Acot2 (Acyl-coenzyme A thioesterase 2, mitochondrial), Mus musculus (entries 1 to 212 of 424)

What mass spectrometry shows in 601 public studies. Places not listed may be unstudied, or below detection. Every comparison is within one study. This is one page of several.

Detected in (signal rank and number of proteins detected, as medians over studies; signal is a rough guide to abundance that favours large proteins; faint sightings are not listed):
• type II pneumocytes | rank 72 of 1600 (1 study)
• right ventricle | rank 150 of 4800 (4 studies, 130 to 300)
• left ventricle | rank 150 of 4700 (6 studies, 120 to 310)
• heart infarct border zone | rank 130 of 2900 (1 study)
• adipose tissue | rank 260 of 6500 (1 study)
• left atrium | rank 240 of 5300 (2 studies, 180 to 310)
• heart | rank 200 of 3400 (36 studies, middle half 170 to 290)
• right atrium | rank 260 of 5500 (2 studies, 180 to 330)
• cardiomyocytes | rank 150 of 1600 (4 studies, 110 to 460)
• astrocytes | rank 310 of 6200 (1 study)
• brown adipose tissue | rank 280 of 3800 (12 studies, middle half 180 to 490)
• orthotopic ovarian tumor | rank 140 of 930 (1 study)
• heart left ventricle | rank 250 of 2900 (7 studies, 120 to 850)
• mini-oocytes | rank 390 of 6000 (1 study)
• muscle-tendon junction | rank 300 of 3400 (1 study)
• soleus muscle | rank 310 of 3500 (8 studies, middle half 260 to 550)
• kidney tubules | rank 420 of 6100 (2 studies, 330 to 520)
• gonadal adipose tissue | rank 510 of 6400 (1 study)
• 3T3-L1 adipocytes | rank 380 of 3000 (1 study)
• marginal zone B cells | rank 510 of 4900 (1 study)
• splenic marginal zone B cells | rank 510 of 4900 (1 study)
• gastrocnemius muscle | rank 410 of 3100 (6 studies, 340 to 600)
• midbrain | rank 570 of 5100 (1 study)
• lung fibroblasts | rank 700 of 7100 (1 study)
• diaphragm | rank 660 of 6100 (1 study)
• naive CD4+ T cells | rank 480 of 3100 (3 studies, 380 to 920)
• LM3 cells | rank 660 of 5800 (1 study)
• mIMCD-3 cells | rank 630 of 5100 (2 studies, 460 to 800)
• subcutaneous adipose tissue | rank 720 of 6200 (2 studies, 660 to 770)
• heart endothelial cells | rank 260 of 820 (1 study)
• spleen B cells | rank 710 of 5900 (2 studies, 680 to 740)
• hematopoietic progenitor cells | rank 780 of 6600 (1 study)
• dentate gyrus | rank 600 of 3800 (2 studies, 410 to 780)
• lung | rank 760 of 5700 (18 studies, middle half 460 to 1300)
• lung neutrophils | rank 620 of 3800 (1 study)
• tibialis anterior muscle | rank 450 of 2000 (3 studies, 290 to 870)
• rectus femoris muscle | rank 540 of 2700 (1 study)
• B cells | rank 820 of 6000 (3 studies, 760 to 1500)
• stomach | rank 930 of 7700 (3 studies, 380 to 950)
• skeletal muscle | rank 610 of 3200 (15 studies, middle half 470 to 870)
• hematopoietic stem cells | rank 420 of 1500 (3 studies, 350 to 2100)
• muscle | rank 640 of 3500 (2 studies, 380 to 900)
• kidney | rank 770 of 4800 (28 studies, middle half 370 to 1100)
• kidney cortex | rank 470 of 1700 (1 study)
• intestinal epithelial cells | rank 1000 of 7300 (1 study)
• liver-recruited macrophages | rank 810 of 4600 (1 study)
• lung endothelial cells | rank 360 of 900 (1 study)
• hepatocytes | rank 760 of 3900 (5 studies, 500 to 2700)
• cortex | rank 830 of 4600 (2 studies, 690 to 970)
• CD4+ T cells | rank 1100 of 7100 (5 studies, 560 to 2600)
• gonadal white adipocytes | rank 1100 of 7600 (1 study)
• fibroblasts | rank 1000 of 6400 (2 studies, 850 to 1200)
• skin | rank 960 of 5500 (2 studies, 450 to 1500)
• kidney (Mus musculus with Mouse kidney parvovirus) | rank 600 of 2100 (1 study)
• dorsal root ganglion macrophages | rank 580 of 1900 (1 study)
• activated B cells | rank 1200 of 7800 (2 studies, 720 to 1700)
• visceral adipose tissue | rank 1100 of 6300 (2 studies, 1000 to 1100)
• circle of Willis | rank 880 of 4000 (1 study)
• bone marrow | rank 1100 of 6200 (3 studies, 960 to 1700)
• brain endothelial cells | rank 920 of 4300 (5 studies, 460 to 1200)
• fetal liver HSPCs | rank 870 of 3800 (1 study)
• spinal cord | rank 960 of 4600 (2 studies, 950 to 980)
• B16 cells | rank 1100 of 5600 (1 study)
• spleen T cells | rank 830 of 3300 (1 study)
• mesangial cells | rank 840 of 3500 (1 study)
• kidney glomerulus | rank 1300 of 8800 (1 study)
• spleen | rank 1200 of 6300 (12 studies, middle half 680 to 1600)
• NIH-3T3 cells | rank 1100 of 5700 (5 studies, 720 to 1600)
• large intestine | rank 1300 of 7300 (1 study)
• triceps brachii muscle | rank 660 of 2000 (1 study)
• thoracic aorta | rank 1000 of 4400 (2 studies, 500 to 1500)
• immortalized bone marrow-derived macrophages | rank 900 of 3500 (3 studies, 830 to 1100)
• thalamus | rank 1400 of 8800 (1 study)
• cancer-associated fibroblasts | rank 1200 of 5500 (1 study)
• glomerular endothelial cells | rank 990 of 4000 (1 study)
• skeletal muscle endothelial cells | rank 450 of 810 (1 study)
• preosteoclasts | rank 1200 of 5600 (1 study)
• macrophages | rank 1200 of 5500 (2 studies, 1100 to 1300)
• cortical cultures | rank 1000 of 4200 (1 study)
• KP-1 cells | rank 970 of 3600 (1 study)
• cortical GFP-negative cells | rank 1000 of 3900 (2 studies, 77 to 2000)
• glomeruli | rank 1600 of 9700 (1 study)
• intestine | rank 1300 of 6000 (4 studies, 550 to 2700)
• ovary | rank 1400 of 6900 (2 studies, 1000 to 1700)
• KPK cells | rank 1000 of 3700 (1 study)
• striatum | rank 1300 of 5700 (3 studies, 630 to 3000)
• J774A.1 cells | rank 1300 of 5900 (1 study)
• LLC cells | rank 1300 of 5500 (1 study)
• small mesenteric artery | rank 590 of 1100 (1 study)
• aorta | rank 1100 of 4000 (4 studies, 350 to 1600)
• IMG microglial cells | rank 1600 of 7700 (2 studies, 1500 to 1700)
• RAW264.7 cells | rank 1300 of 5100 (4 studies, 1100 to 1600)
• quadriceps muscle | rank 1200 of 4200 (2 studies, 660 to 1800)
• activated CD4+ T cells | rank 1300 of 4600 (2 studies, 1100 to 1500)
• MutuDC cells | rank 1500 of 6400 (1 study)
• mast cells | rank 1600 of 6600 (1 study)
• cortical cultures (Mus musculus with Human alphaherpesvirus 1) | rank 1300 of 4100 (1 study)
• sperm | rank 1300 of 4200 (3 studies, 1200 to 1300)
• GT1-7 cells | rank 1200 of 3700 (1 study)
• bone marrow pro/pre-B cells | rank 1300 of 4200 (1 study)
• lung tumor | rank 1400 of 5000 (2 studies, 930 to 1900)
• reprogrammed hepatocytes | rank 1200 of 3800 (1 study)
• extensor digitorum longus muscle | rank 1200 of 3400 (2 studies, 890 to 1400)
• cerebral microvessels | rank 960 of 2300 (1 study)
• proximal colon | rank 1500 of 5900 (1 study)
• CD8+ T cells | rank 1700 of 6800 (9 studies, middle half 1600 to 2300)
• intestinal organoids | rank 1400 of 4600 (1 study)
• pulmonary artery smooth muscle cells | rank 960 of 2200 (1 study)
• naive CD8+ T cells | rank 1400 of 4700 (2 studies, 1100 to 1800)
• small intestine | rank 1600 of 6000 (2 studies, 1400 to 1800)
• podocytes | rank 1500 of 5500 (2 studies, 520 to 2500)
• subcutaneous white adipose tissue | rank 1600 of 6100 (3 studies, 630 to 1800)
• preMegE bone marrow progenitors | rank 1400 of 4200 (1 study)
• aortic root | rank 1000 of 2400 (1 study)
• gastric epithelial cells | rank 1400 of 4400 (1 study)
• epididymal white adipose tissue | rank 1500 of 4800 (5 studies, 930 to 2100)
• splenic red pulp macrophages | rank 1700 of 6400 (1 study)
• liver | rank 1500 of 4900 (78 studies, middle half 1000 to 2300)
• tenocytes | rank 1700 of 6200 (1 study)
• γδT17 cells | rank 1700 of 6100 (1 study)
• pancreatic islets | rank 1700 of 5900 (5 studies, 1100 to 2000)
• posterior presomitic mesoderm | rank 1900 of 7800 (1 study)
• jejunum | rank 1900 of 7600 (2 studies, 700 to 3100)
• Pfa1 embryonic fibroblasts | rank 1200 of 2800 (1 study)
• hippocampus | rank 1500 of 4500 (35 studies, middle half 1100 to 2700)
• NCU10K cells | rank 1300 of 3600 (1 study)
• Neuro-2a cells | rank 1900 of 6900 (3 studies, 810 to 4500)
• alveolar macrophages | rank 1400 of 4000 (1 study)
• cerebellum | rank 1700 of 5500 (7 studies, 320 to 3900)
• ventral tegmental area | rank 1300 of 3200 (1 study)
• distal colon | rank 1800 of 6000 (1 study)
• TtT/GF cells | rank 1000 of 2000 (1 study)
• bone marrow-derived macrophages | rank 1600 of 5100 (7 studies, 1000 to 4800)
• glomerulus | rank 1500 of 4200 (5 studies, 290 to 1700)
• natural killer cells | rank 1600 of 4600 (2 studies, 1100 to 2000)
• preCFU-E bone marrow progenitors | rank 1500 of 4400 (1 study)
• cecum | rank 1500 of 4200 (1 study)
• cerebral cortex | rank 2000 of 6800 (7 studies, 1200 to 4500)
• pericytes | rank 1700 of 5000 (1 study)
• flexor digitorum brevis muscle | rank 990 of 1700 (1 study)
• hepatoma cells | rank 2200 of 8600 (1 study)
• colon | rank 1500 of 3900 (9 studies, middle half 1100 to 2600)
• colon crypt stem cells | rank 970 of 1600 (1 study)
• Y1 cells | rank 1400 of 3400 (1 study)
• spinal cord macrophages | rank 2300 of 8400 (1 study)
• anterior presomitic mesoderm | rank 2200 of 7800 (1 study)
• C2C12 myotubes | rank 1800 of 5300 (2 studies, 1700 to 2000)
• Purkinje cells | rank 1300 of 2600 (1 study)
• spinal cord neural stem cells | rank 1800 of 5400 (1 study)
• somites | rank 2200 of 7800 (1 study)
• immortalized macrophages | rank 1500 of 3400 (2 studies, 660 to 2300)
• calvarial osteoblasts | rank 1800 of 4800 (1 study)
• embryonic fibroblasts | rank 2100 of 6400 (17 studies, middle half 1500 to 2300)
• tendon | rank 1600 of 3600 (1 study)
• cultured microglia | rank 2200 of 7000 (1 study)
• BMA3.1A7 cells | rank 1900 of 5500 (1 study)
• Th17 cells | rank 2000 of 6000 (1 study)
• thymus | rank 2300 of 7800 (3 studies, 1600 to 2700)
• monocytic MDSCs | rank 1200 of 1900 (1 study)
• small cell lung cancer cells | rank 2100 of 5700 (1 study)
• olfactory bulb | rank 1500 of 3200 (2 studies, 1400 to 1700)
• paw skin | rank 2300 of 6900 (2 studies, 2200 to 2400)
• microglia | rank 2100 of 6100 (8 studies, middle half 1400 to 2400)
• dorsal root ganglion | rank 2400 of 7900 (3 studies, 1500 to 4100)
• ileum | rank 2200 of 6100 (1 study)
• bone marrow-derived dendritic cells | rank 1600 of 3200 (1 study)
• lymph node T cells | rank 2300 of 7000 (1 study)
• retina | rank 2200 of 6100 (5 studies, 1900 to 4500)
• superior mesenteric artery | rank 1400 of 2400 (1 study)
• spermatogonia | rank 2400 of 7300 (1 study)
• brain | rank 2100 of 5600 (30 studies, middle half 1400 to 3400)
• neural stem cells | rank 1800 of 4000 (3 studies, 960 to 5500)
• cardiac outflow tract | rank 2300 of 6200 (1 study)
• pre-B cells | rank 1600 of 3100 (1 study)
• alveolar type 2 cells | rank 1800 of 3700 (1 study)
• C2C12 cells | rank 2300 of 6100 (2 studies, 2200 to 2400)
• primary hepatocytes | rank 2100 of 4900 (2 studies, 860 to 3300)
• nucleus accumbens | rank 2300 of 5400 (1 study)
• corpus callosum | rank 2300 of 5100 (2 studies, 1700 to 2900)
• hippocampal neurons | rank 2700 of 7300 (2 studies, 1500 to 4000)
• iKras PDAC cells | rank 2300 of 5100 (1 study)
• T-cell blasts | rank 2100 of 4100 (1 study)
• Hepa 1-6 cells | rank 2900 of 7800 (1 study)
• hypothalamus | rank 2700 of 6700 (4 studies, 570 to 3300)
• liver sinusoidal endothelial cells | rank 2700 of 6500 (1 study)
• full-grown oocytes | rank 2200 of 4200 (1 study)
• embryonic cerebral cortex | rank 2500 of 5300 (1 study)
• lineage-negative bone marrow cells | rank 2100 of 4000 (1 study)
• intestinal crypts | rank 2200 of 4100 (1 study)
• Ba/F3 cells | rank 2400 of 4900 (1 study)
• T cells | rank 3000 of 7400 (1 study)
• colon epithelial cells | rank 2900 of 6800 (3 studies, 1100 to 5200)
• Hoxb8-derived macrophages | rank 2600 of 5100 (2 studies, 2000 to 3100)
• inhibitory forebrain neurons | rank 2200 of 3800 (1 study)
• prefrontal cortex | rank 2700 of 5500 (2 studies, 2200 to 3200)
• sublingual gland | rank 2300 of 3900 (1 study)
• induced regulatory T cells | rank 2300 of 3800 (1 study)
• submandibular gland | rank 2300 of 3900 (1 study)
• mixed forebrain culture | rank 2100 of 3300 (1 study)
• neuroblastoma tumor | rank 3400 of 8200 (2 studies, 1300 to 5500)
• blood myeloid cells | rank 2900 of 6000 (1 study)
• pancreas | rank 3200 of 7400 (2 studies, 3100 to 3400)
• cortical thymic epithelial cells | rank 2000 of 2900 (1 study)
• frontal cortex | rank 2500 of 4200 (1 study)
• bone marrow neutrophils | rank 2300 of 3700 (2 studies, 2100 to 2600)
• lens | rank 2100 of 3100 (2 studies, 2100 to 2200)
• peritoneal macrophages | rank 3200 of 6800 (1 study)
• sciatic nerve | rank 3100 of 6400 (5 studies, 670 to 3700)
• blood basophils | rank 2400 of 3700 (1 study)
• forearm bone | rank 3100 of 6400 (1 study)
• embryonic stem cells | rank 3000 of 5700 (5 studies, 2600 to 4800)
• pelvis | rank 3100 of 6100 (1 study)